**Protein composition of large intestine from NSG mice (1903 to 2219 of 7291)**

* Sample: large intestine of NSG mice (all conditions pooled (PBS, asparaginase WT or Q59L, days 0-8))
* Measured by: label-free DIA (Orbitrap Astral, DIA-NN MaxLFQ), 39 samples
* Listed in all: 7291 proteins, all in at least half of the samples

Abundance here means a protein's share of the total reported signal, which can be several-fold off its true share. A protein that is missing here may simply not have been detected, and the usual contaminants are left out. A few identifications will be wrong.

Rank,Gene,Accession,Description,Amount (ppm),Found in
1903,Dnttip1,Q99LB0,Deoxynucleotidyltransferase terminal-interacting protein 1,75,39/39
1904,Spryd4,Q91WK1,SPRY domain-containing protein 4,75,39/39
1905,Usp7,Q6A4J8,Ubiquitin carboxyl-terminal hydrolase 7,75,39/39
1906,Sumo1,P63166,Small ubiquitin-related modifier 1,75,39/39
1907,Ces1b,D3Z5G7,Carboxylic ester hydrolase,75,31/39
1908,Lgals9,O08573,Galectin-9,75,39/39
1909,Gak,Q99KY4,Cyclin-G-associated kinase,75,39/39
1910,Mrpl22,Q8BU88,Large ribosomal subunit protein uL22m,75,39/39
1911,Tomm40,Q9QYA2,Mitochondrial import receptor subunit TOM40 homolog,75,39/39
1912,Cxadr,P97792,Coxsackievirus and adenovirus receptor homolog,75,39/39
1913,Aldh5a1,Q8BWF0,"Succinate-semialdehyde dehydrogenase, mitochondrial",75,39/39
1914,Srsf5,O35326,Serine/arginine-rich splicing factor 5,75,39/39
1915,Msi2,Q920Q6,RNA-binding protein Musashi homolog 2,75,39/39
1916,Dglucy,Q8BH86,"D-glutamate cyclase, mitochondrial",75,39/39
1917,Mtco1,P00397,Cytochrome c oxidase subunit 1,75,39/39
1918,Emc2,Q9CRD2,ER membrane protein complex subunit 2,75,39/39
1919,Stim1,P70302,Stromal interaction molecule 1,75,39/39
1920,Ndrg2,Q9QYG0,Protein NDRG2,75,39/39
1921,Mapk13,Q9Z1B7,Mitogen-activated protein kinase 13,75,39/39
1922,Mars1,Q68FL6,"Methionine--tRNA ligase, cytoplasmic",75,39/39
1923,Cdc42bpa,Q3UU96,Serine/threonine-protein kinase MRCK alpha,75,39/39
1924,Atad1,Q9D5T0,Outer mitochondrial transmembrane helix translocase,75,39/39
1925,Grp,Q8R1I2,Gastrin-releasing peptide,74,39/39
1926,Engase,Q8BX80,Cytosolic endo-beta-N-acetylglucosaminidase,74,39/39
1927,Nomo1,Q6GQT9,BOS complex subunit NOMO1,74,39/39
1928,Glyr1,Q922P9,Cytokine-like nuclear factor N-PAC,74,39/39
1929,Nucb2,P81117,Nucleobindin-2,74,39/39
1930,Hmgb3,O54879,High mobility group protein B3,74,39/39
1931,Man2b1,O09159,Lysosomal alpha-mannosidase,74,39/39
1932,H2-K1,P01901,"H-2 class I histocompatibility antigen, K-B alpha chain",74,39/39
1933,As3mt,Q91WU5,Arsenite methyltransferase,74,39/39
1934,Acot9,Q9R0X4,"Acyl-coenzyme A thioesterase 9, mitochondrial",74,39/39
1935,Pkp2,Q9CQ73,Plakophilin-2,74,39/39
1936,Ccdc124,Q9D8X2,Coiled-coil domain-containing protein 124,74,39/39
1937,Rock1,P70335,Rho-associated protein kinase 1,74,39/39
1938,Ptges2,Q8BWM0,Prostaglandin E synthase 2,74,39/39
1939,Ndufaf2,Q59J78,NADH dehydrogenase [ubiquinone] 1 alpha subcomplex assembly factor 2,74,39/39
1940,Ncln,Q8VCM8,BOS complex subunit NCLN,74,39/39
1941,Tcerg1,Q8CGF7,Transcription elongation regulator 1,74,39/39
1942,Chp1,P61022,Calcineurin B homologous protein 1,74,39/39
1943,Gps1,Q99LD4,COP9 signalosome complex subunit 1,74,39/39
1944,Rab3gap1,Q80UJ7,Rab3 GTPase-activating protein catalytic subunit,74,39/39
1945,Stk25,Q9Z2W1,Serine/threonine-protein kinase 25,74,39/39
1946,Rif1,Q6PR54,Telomere-associated protein RIF1,73,39/39
1947,Psd4,Q8BLR5,PH and SEC7 domain-containing protein 4,73,37/39
1948,Sco1,Q5SUC9,"Protein SCO1 homolog, mitochondrial",73,39/39
1949,Ppme1,Q8BVQ5,Protein phosphatase methylesterase 1,73,39/39
1950,Gbp2,Q9Z0E6,Guanylate-binding protein 2,73,39/39
1951,Slc35a3,Q8R1T4,UDP-N-acetylglucosamine transporter,73,39/39
1952,Vapb,Q9QY76,Vesicle-associated membrane protein-associated protein B,73,39/39
1953,Fga,E9PV24,Fibrinogen alpha chain,73,38/39
1954,Lamp2,P17047,Lysosome-associated membrane glycoprotein 2,73,39/39
1955,Gadd45gip1,Q9CR59,Large ribosomal subunit protein mL64,73,39/39
1956,Usp9x,P70398,Ubiquitin carboxyl-terminal hydrolase 9X,73,39/39
1957,Ptgfrn,Q9WV91,Prostaglandin F2 receptor negative regulator,73,39/39
1958,Gfer,P56213,FAD-linked sulfhydryl oxidase ALR,73,39/39
1959,Nid2,O88322,Nidogen-2,73,39/39
1960,Dynll2,Q9D0M5,"Dynein light chain 2, cytoplasmic",73,39/39
1961,Clu,Q06890,Clusterin,73,39/39
1962,Dpm1,O70152,Dolichol-phosphate mannosyltransferase subunit 1,73,39/39
1963,Gfm1,Q8K0D5,"Elongation factor G, mitochondrial",73,39/39
1964,Apoh,Q01339,Beta-2-glycoprotein 1,73,38/39
1965,Gnaq,P21279,Guanine nucleotide-binding protein G(q) subunit alpha,73,39/39
1966,Synpo,Q8CC35,Synaptopodin,73,39/39
1967,Nup88,Q8CEC0,Nuclear pore complex protein Nup88,73,38/39
1968,Sh3glb1,Q9JK48,Endophilin-B1,73,39/39
1969,Top2b,Q64511,DNA topoisomerase 2-beta,73,39/39
1970,Rdh11,Q9QYF1,Retinol dehydrogenase 11,73,39/39
1971,Ipo7,Q9EPL8,Importin-7,73,39/39
1972,Lama5,Q61001,Laminin subunit alpha-5,72,39/39
1973,Cspg4,Q8VHY0,Chondroitin sulfate proteoglycan 4,72,39/39
1974,Cpne1,Q8C166,Copine-1,72,38/39
1975,Acyp1,P56376,Acylphosphatase-1,72,39/39
1976,Col18a1,P39061,Collagen alpha-1(XVIII) chain,72,39/39
1977,Bet1l,O35153,BET1-like protein,72,39/39
1978,Rbbp4,Q60972,Histone-binding protein RBBP4,72,39/39
1979,Xrn2,Q9DBR1,5'-3' exoribonuclease 2,72,39/39
1980,Csnk2b,P67871,Casein kinase II subunit beta,72,37/39
1981,Hgs,Q99LI8,Hepatocyte growth factor-regulated tyrosine kinase substrate,72,39/39
1982,Sh3glb2,Q8R3V5,Endophilin-B2,72,39/39
1983,Golim4,Q8BXA1,Golgi integral membrane protein 4,72,39/39
1984,Gfap,P03995,Glial fibrillary acidic protein,72,39/39
1985,Oplah,Q8K010,5-oxoprolinase,72,39/39
1986,Gpd1,P13707,"Glycerol-3-phosphate dehydrogenase [NAD(+)], cytoplasmic",72,39/39
1987,Psat1,Q99K85,Phosphoserine aminotransferase,72,39/39
1988,Ces2a,Q8QZR3,Pyrethroid hydrolase Ces2a,72,39/39
1989,Rep15,Q9D7T1,Rab15 effector protein,72,39/39
1990,Prkaa2,Q8BRK8,5'-AMP-activated protein kinase catalytic subunit alpha-2,72,39/39
1991,Ddx49,Q4FZF3,Probable ATP-dependent RNA helicase DDX49,72,39/39
1992,Tm9sf3,Q9ET30,Transmembrane 9 superfamily member 3,72,39/39
1993,Emc1,Q8C7X2,ER membrane protein complex subunit 1,72,39/39
1994,Mrpl58,Q8R035,Large ribosomal subunit protein mL62,72,39/39
1995,Esyt2,Q3TZZ7,Extended synaptotagmin-2,72,39/39
1996,Ccar2,Q8VDP4,Cell cycle and apoptosis regulator protein 2,71,39/39
1997,Prrc2a,Q7TSC1,Protein PRRC2A,71,39/39
1998,Pex19,Q8VCI5,Peroxisomal biogenesis factor 19,71,39/39
1999,Susd2,Q9DBX3,Sushi domain-containing protein 2,71,39/39
2000,Psme2,P97372,Proteasome activator complex subunit 2,71,39/39
2001,Lman2l,P59481,VIP36-like protein,71,39/39
2002,Enpp1,P06802,Ectonucleotide pyrophosphatase/phosphodiesterase family member 1,71,39/39
2003,Hcfc1,Q61191,Host cell factor 1,71,39/39
2004,Pak1,O88643,Serine/threonine-protein kinase PAK 1,71,39/39
2005,Fut2,Q9JL27,"Galactoside alpha-(1,2)-fucosyltransferase 2",71,39/39
2006,Tfrc,Q62351,Transferrin receptor protein 1,71,39/39
2007,Plaa,P27612,Phospholipase A-2-activating protein,71,39/39
2008,Fat1,A0A087WRT4,FAT atypical cadherin 1,71,39/39
2009,Cars1,Q9ER72,"Cysteine--tRNA ligase, cytoplasmic",71,39/39
2010,Fnbp1,Q80TY0,Formin-binding protein 1,71,39/39
2011,Atp6v1h,Q8BVE3,V-type proton ATPase subunit H,71,39/39
2012,Rpia,P47968,Ribose-5-phosphate isomerase,71,39/39
2013,Pgrmc2,Q80UU9,Membrane-associated progesterone receptor component 2,71,39/39
2014,Pdcd6,P12815,Programmed cell death protein 6,71,39/39
2015,Memo1,Q91VH6,Protein MEMO1,71,39/39
2016,Snrpc,Q62241,U1 small nuclear ribonucleoprotein C,71,39/39
2017,Sema4a,Q62178,Semaphorin-4A,71,35/39
2018,Lgals2,Q9CQW5,Galectin-2,71,33/39
2019,Pitpnb,P53811,Phosphatidylinositol transfer protein beta isoform,71,39/39
2020,Ank3,G5E8K5,Ankyrin-3,71,39/39
2021,Rbm10,Q99KG3,RNA-binding protein 10,71,39/39
2022,Llgl2,Q3TJ91,LLGL scribble cell polarity complex component 2,70,39/39
2023,Smu1,Q3UKJ7,WD40 repeat-containing protein SMU1,70,39/39
2024,Gtpbp1,O08582,GTP-binding protein 1,70,39/39
2025,Mgll,O35678,Monoglyceride lipase,70,39/39
2026,Bola2,Q8BGS2,BolA-like protein 2,70,38/39
2027,Dusp3,Q9D7X3,Dual specificity protein phosphatase 3,70,39/39
2028,Rbms1,Q91W59,"RNA-binding motif, single-stranded-interacting protein 1",70,36/39
2029,Hmox2,O70252,Heme oxygenase 2,70,39/39
2030,Jagn1,Q5XKN4,Protein jagunal homolog 1,70,37/39
2031,Snx12,O70493,Sorting nexin-12,70,39/39
2032,Gga1,Q8R0H9,ADP-ribosylation factor-binding protein GGA1,70,39/39
2033,Cc2d1b,Q8BRN9,Coiled-coil and C2 domain-containing protein 1B,70,39/39
2034,Rras2,P62071,Ras-related protein R-Ras2,70,39/39
2035,Tmem11,Q8BK08,"Transmembrane protein 11, mitochondrial",70,38/39
2036,Faf2,Q3TDN2,FAS-associated factor 2,70,39/39
2037,Plxnb2,B2RXS4,Plexin-B2,70,39/39
2038,Xkr6,E9Q6C8,XK-related protein 6,70,34/39
2039,Stk24,Q99KH8,Serine/threonine-protein kinase 24,70,39/39
2040,Sf3b6,P59708,Splicing factor 3B subunit 6,70,39/39
2041,Kyat3,Q71RI9,Kynurenine--oxoglutarate transaminase 3,70,39/39
2042,Pbdc1,Q9D0B6,Protein PBDC1,70,39/39
2043,Htt,P42859,Huntingtin,70,39/39
2044,Galnt6,Q8C7U7,Polypeptide N-acetylgalactosaminyltransferase 6,70,39/39
2045,Lamp1,P11438,Lysosome-associated membrane glycoprotein 1,69,39/39
2046,Fdxr,Q61578,"NADPH:adrenodoxin oxidoreductase, mitochondrial",69,39/39
2047,Epcam,Q99JW5,Epithelial cell adhesion molecule,69,39/39
2048,Sec23ip,Q6NZC7,SEC23-interacting protein,69,39/39
2049,Ccar1,Q8CH18,Cell division cycle and apoptosis regulator protein 1,69,39/39
2050,Trim2,Q9ESN6,Tripartite motif-containing protein 2,69,39/39
2051,Pecam1,Q08481,Platelet endothelial cell adhesion molecule,69,39/39
2052,U2af1,Q9D883,Splicing factor U2AF 35 kDa subunit,69,39/39
2053,Tmlhe,Q91ZE0,"Trimethyllysine dioxygenase, mitochondrial",69,39/39
2054,Thbs4,Q9Z1T2,Thrombospondin-4,69,39/39
2055,Itm2b,O89051,Integral membrane protein 2B,69,38/39
2056,Mrpl13,Q9D1P0,Large ribosomal subunit protein uL13m,69,39/39
2057,Bccip,Q9CWI3,BRCA2 and CDKN1A-interacting protein,69,39/39
2058,Ppl,Q9R269,Periplakin,69,39/39
2059,Adprs,Q8CG72,ADP-ribosylhydrolase ARH3,69,39/39
2060,Casp8,O89110,Caspase-8,69,39/39
2061,Prorsd1,Q9D820,Prolyl-tRNA synthetase associated domain-containing protein 1,68,39/39
2062,Rab27b,Q99P58,Ras-related protein Rab-27B,68,39/39
2063,Pcdh1,Q8CFX3,Protocadherin 1,68,39/39
2064,Psmd4,O35226,26S proteasome non-ATPase regulatory subunit 4,68,39/39
2065,Plin3,Q9DBG5,Perilipin-3,68,39/39
2066,Cfdp1,O88271,Craniofacial development protein 1,68,39/39
2067,Cops8,Q8VBV7,COP9 signalosome complex subunit 8,68,39/39
2068,Sacs,Q9JLC8,Sacsin,68,38/39
2069,Ehmt1,Q5DW34,Histone-lysine N-methyltransferase EHMT1,68,36/39
2070,Utrn,E9Q6R7,Utrophin,68,39/39
2071,Serpinb9,O08797,Leukocyte elastase inhibitor,68,39/39
2072,Srsf2,Q62093,Serine/arginine-rich splicing factor 2,68,39/39
2073,Myof,Q69ZN7,Myoferlin,68,39/39
2074,Mcm7,Q61881,DNA replication licensing factor MCM7,68,39/39
2075,Rbm12,Q8R4X3,RNA-binding protein 12,68,39/39
2076,Vps36,Q91XD6,Vacuolar protein-sorting-associated protein 36,68,39/39
2077,Akr1e2,Q9DCT1,"1,5-anhydro-D-fructose reductase",68,39/39
2078,Coro1a,O89053,Coronin-1A,68,38/39
2079,Tollip,Q9QZ06,Toll-interacting protein,68,39/39
2080,Snrnp40,Q6PE01,U5 small nuclear ribonucleoprotein 40 kDa protein,68,39/39
2081,Exoc7,O35250,Exocyst complex component 7,68,39/39
2082,Lpcat3,Q91V01,Lysophospholipid acyltransferase 5,67,39/39
2083,Trip6,Q9Z1Y4,Thyroid receptor-interacting protein 6,67,39/39
2084,Xdh,Q00519,Xanthine dehydrogenase/oxidase,67,39/39
2085,Sec16a,E9QAT4,Protein transport protein Sec16A,67,39/39
2086,Arhgef1,Q61210,Rho guanine nucleotide exchange factor 1,67,39/39
2087,Mcm4,P49717,DNA replication licensing factor MCM4,67,39/39
2088,Msrb3,Q8BU85,"Methionine-R-sulfoxide reductase B3, mitochondrial",67,39/39
2089,Samm50,Q8BGH2,Sorting and assembly machinery component 50 homolog,67,39/39
2090,Mrpl44,Q9CY73,Large ribosomal subunit protein mL44,67,39/39
2091,H2-Q10,P01898,"H-2 class I histocompatibility antigen, Q10 alpha chain",67,39/39
2092,Fscn1,Q61553,Fascin,67,39/39
2093,Serpine2,Q07235,Glia-derived nexin,67,32/39
2094,Ap3m1,Q9JKC8,AP-3 complex subunit mu-1,67,38/39
2095,Naip1,Q9QWK5,Baculoviral IAP repeat-containing protein 1a,67,39/39
2096,Snrpb2,Q9CQI7,U2 small nuclear ribonucleoprotein B'',67,39/39
2097,Ufl1,Q8CCJ3,E3 UFM1-protein ligase 1,67,39/39
2098,Bzw2,Q91VK1,eIF5-mimic protein 1,67,39/39
2099,Pabpc4,Q6PHQ9,Polyadenylate-binding protein,67,39/39
2100,Sec24c,G3X972,"SEC24 homolog C, COPII coat complex component",67,39/39
2101,Cnot1,Q6ZQ08,CCR4-NOT transcription complex subunit 1,67,39/39
2102,Pnn,O35691,Pinin,67,39/39
2103,Cyth1,Q9QX11,Cytohesin-1,67,39/39
2104,Arfgap1,Q9EPJ9,ADP-ribosylation factor GTPase-activating protein 1,67,39/39
2105,Unc45a,Q99KD5,Protein unc-45 homolog A,67,39/39
2106,Shtn1,Q8K2Q9,Shootin-1,67,39/39
2107,Vcam1,P29533,Vascular cell adhesion protein 1,67,37/39
2108,Usp15,Q8R5H1,Ubiquitin carboxyl-terminal hydrolase 15,66,39/39
2109,Rpp30,O88796,Ribonuclease P protein subunit p30,66,39/39
2110,Safb,D3YXK2,Scaffold attachment factor B1,66,39/39
2111,Copg2,Q9QXK3,Coatomer subunit gamma-2,66,39/39
2112,Ap3s1,Q9DCR2,AP-3 complex subunit sigma-1,66,39/39
2113,Septin5,Q9Z2Q6,Septin-5,66,39/39
2114,Pnpt1,Q8K1R3,"Polyribonucleotide nucleotidyltransferase 1, mitochondrial",66,39/39
2115,Pcyox1,Q9CQF9,Prenylcysteine oxidase 1,66,39/39
2116,Asns,Q61024,Asparagine synthetase [glutamine-hydrolyzing],66,39/39
2117,Purb,O35295,Transcriptional regulator protein Pur-beta,66,39/39
2118,Slc25a20,Q9Z2Z6,Mitochondrial carnitine/acylcarnitine carrier protein,66,39/39
2119,Synj2bp,Q9D6K5,Synaptojanin-2-binding protein,66,39/39
2120,Tsg101,Q61187,Tumor susceptibility gene 101 protein,66,39/39
2121,Araf,P04627,Serine/threonine-protein kinase A-Raf,66,39/39
2122,Urod,P70697,Uroporphyrinogen decarboxylase,66,38/39
2123,Gltp,Q9JL62,Glycolipid transfer protein,66,39/39
2124,Jph2,Q9ET78,Junctophilin-2,66,38/39
2125,Flot2,Q60634,Flotillin-2,66,39/39
2126,Uaca,Q8CGB3,Uveal autoantigen with coiled-coil domains and ankyrin repeats,66,39/39
2127,Pon2,Q62086,Serum paraoxonase/arylesterase 2,66,39/39
2128,Epb41,P48193,Protein 4.1,66,39/39
2129,Ctbp2,P56546,C-terminal-binding protein 2,66,39/39
2130,Eps15,P42567,Epidermal growth factor receptor substrate 15,66,39/39
2131,Elapor1,A2AFS3,Endosome/lysosome-associated apoptosis and autophagy regulator 1,66,39/39
2132,Sptlc2,P97363,Serine palmitoyltransferase 2,66,39/39
2133,Dctn3,Q9Z0Y1,Dynactin subunit 3,65,39/39
2134,Rock2,P70336,Rho-associated protein kinase 2,65,39/39
2135,Dnajc10,Q9DC23,DnaJ homolog subfamily C member 10,65,39/39
2136,Acsl3,Q9CZW4,Fatty acid CoA ligase Acsl3,65,39/39
2137,Cul2,Q9D4H8,Cullin-2,65,39/39
2138,Nexn,Q7TPW1,Nexilin,65,39/39
2139,Slk,O54988,STE20-like serine/threonine-protein kinase,65,39/39
2140,Mtx2,O88441,Metaxin-2,65,39/39
2141,Uchl5,Q9WUP7,Ubiquitin carboxyl-terminal hydrolase isozyme L5,65,39/39
2142,Swap70,Q6A028,Switch-associated protein 70,65,39/39
2143,Cdk11b,P24788,Cyclin-dependent kinase 11B,65,39/39
2144,Mrps22,Q9CXW2,Small ribosomal subunit protein mS22,65,39/39
2145,Glod5,Q9D8I3,Glyoxalase domain-containing protein 5,65,39/39
2146,Agr3,Q8R3W7,Anterior gradient protein 3,65,33/39
2147,Erbin,Q80TH2,Erbin,65,39/39
2148,Klc1,O88447,Kinesin light chain 1,65,39/39
2149,Rnmt,Q9D0L8,mRNA cap guanine-N(7) methyltransferase,65,39/39
2150,Isca2,Q9DCB8,"Iron-sulfur cluster assembly 2 homolog, mitochondrial",65,39/39
2151,Ankfy1,Q810B6,Rabankyrin-5,65,39/39
2152,Mrpl9,Q99N94,Large ribosomal subunit protein bL9m,65,38/39
2153,Trim3,Q9R1R2,Tripartite motif-containing protein 3,65,37/39
2154,Mcm3,P25206,DNA replication licensing factor MCM3,65,39/39
2155,Mov10,P23249,Putative helicase MOV-10,65,39/39
2156,Ccdc6,D3YZP9,Coiled-coil domain-containing protein 6,65,39/39
2157,Ppp2r5a,Q6PD03,Serine/threonine-protein phosphatase 2A 56 kDa regulatory subunit alpha isoform,65,39/39
2158,Srp68,Q8BMA6,Signal recognition particle subunit SRP68,65,39/39
2159,Cit,P49025,Citron Rho-interacting kinase,65,25/39
2160,Mrpl38,Q8K2M0,Large ribosomal subunit protein mL38,65,39/39
2161,Soat1,Q61263,Sterol O-acyltransferase 1,65,39/39
2162,Rnasel,Q05921,2-5A-dependent ribonuclease,65,39/39
2163,Ccdc12,Q8R344,Coiled-coil domain-containing protein 12,65,34/39
2164,Apoe,P08226,Apolipoprotein E,64,39/39
2165,Ctnnbl1,Q9CWL8,Beta-catenin-like protein 1,64,39/39
2166,Cbr4,Q91VT4,3-oxoacyl-[acyl-carrier-protein] reductase,64,39/39
2167,Bcl10,Q9Z0H7,B-cell lymphoma/leukemia 10,64,39/39
2168,Ccdc85c,E9Q6B2,Coiled-coil domain-containing protein 85C,64,36/39
2169,Ppp6r1,Q7TSI3,Serine/threonine-protein phosphatase 6 regulatory subunit 1,64,39/39
2170,Lsm2,O35900,U6 snRNA-associated Sm-like protein LSm2,64,39/39
2171,Mrps5,Q99N87,Small ribosomal subunit protein uS5m,64,39/39
2172,Smarcd2,Q99JR8,SWI/SNF-related matrix-associated actin-dependent regulator of chromatin subfamily D member 2,64,39/39
2173,Ubtf,P25976,Nucleolar transcription factor 1,64,39/39
2174,Esrp1,Q3US41,Epithelial splicing regulatory protein 1,64,39/39
2175,Smpd2,O70572,Sphingomyelin phosphodiesterase 2,64,39/39
2176,Rab9a,Q9R0M6,Ras-related protein Rab-9A,64,39/39
2177,Ppt1,O88531,Palmitoyl-protein thioesterase 1,64,39/39
2178,Txn2,P97493,"Thioredoxin, mitochondrial",64,39/39
2179,Mrps28,Q9CY16,Small ribosomal subunit protein bS1m,64,39/39
2180,Trir,Q9D735,Telomerase RNA component interacting RNase,64,39/39
2181,Snx7,Q9CY18,Sorting nexin-7,64,39/39
2182,Tmed7,D3YZZ5,Transmembrane emp24 domain-containing protein 7,64,38/39
2183,Elac2,Q80Y81,Zinc phosphodiesterase ELAC protein 2,64,39/39
2184,Pfkfb2,P70265,"6-phosphofructo-2-kinase/fructose-2,6-bisphosphatase 2",64,39/39
2185,Hnrnph3,D3Z3N4,Heterogeneous nuclear ribonucleoprotein H3,64,39/39
2186,Sgcb,P82349,Beta-sarcoglycan,64,39/39
2187,Ptbp3,Q8BHD7,Polypyrimidine tract-binding protein 3,64,39/39
2188,Mettl26,Q9DCS2,Methyltransferase-like 26,64,39/39
2189,Dtd1,Q9DD18,D-aminoacyl-tRNA deacylase 1,64,39/39
2190,Vip,P32648,VIP peptides,64,39/39
2191,Plxnc1,Q9QZC2,Plexin-C1,63,20/39
2192,Cask,O70589,Peripheral plasma membrane protein CASK,63,39/39
2193,Stxbp1,O08599,Syntaxin-binding protein 1,63,39/39
2194,Coq8a,Q60936,"Atypical kinase COQ8A, mitochondrial",63,39/39
2195,Spcs2,Q9CYN2,Signal peptidase complex subunit 2,63,39/39
2196,Kif4,P33174,Chromosome-associated kinesin KIF4,63,38/39
2197,Cbr2,P08074,Carbonyl reductase [NADPH] 2,63,39/39
2198,Commd2,Q8BXC6,COMM domain-containing protein 2,63,39/39
2199,Gcn1,E9PVA8,Stalled ribosome sensor GCN1,63,39/39
2200,Azgp1,Q64726,Zinc-alpha-2-glycoprotein,63,38/39
2201,Luc7l3,Q5SUF2,Luc7-like protein 3,63,39/39
2202,Slc30a7,Q9JKN1,Zinc transporter 7,63,39/39
2203,Ctps1,P70698,CTP synthase 1,63,39/39
2204,P2rx4,Q9JJX6,P2X purinoceptor 4,63,38/39
2205,Nck1,Q99M51,SH2/SH3 adapter protein Nck1,63,39/39
2206,Ccdc22,Q9JIG7,Coiled-coil domain-containing protein 22,63,39/39
2207,Mxra8,Q9DBV4,Matrix remodeling-associated protein 8,63,38/39
2208,Lclat1,Q3UN02,Lysocardiolipin acyltransferase 1,62,39/39
2209,Mrpl18,Q9CQL5,Large ribosomal subunit protein uL18m,62,39/39
2210,Pgk2,P09041,Phosphoglycerate kinase 2,62,38/39
2211,Myl4,P09541,Myosin light chain 4,62,38/39
2212,Chst4,Q9R1I1,Carbohydrate sulfotransferase 4,62,38/39
2213,Shpk,Q9D5J6,Sedoheptulokinase,62,39/39
2214,Chd4,Q6PDQ2,Chromodomain-helicase-DNA-binding protein 4,62,39/39
2215,Rab4b,Q91ZR1,Ras-related protein Rab-4B,62,39/39
2216,Xpo1,Q6P5F9,Exportin-1,62,39/39
2217,Sin3a,Q60520,Paired amphipathic helix protein Sin3a,62,39/39
2218,Rigi,Q6Q899,Antiviral innate immune response receptor RIG-I,62,39/39
2219,Cds2,Q99L43,Phosphatidate cytidylyltransferase 2,62,39/39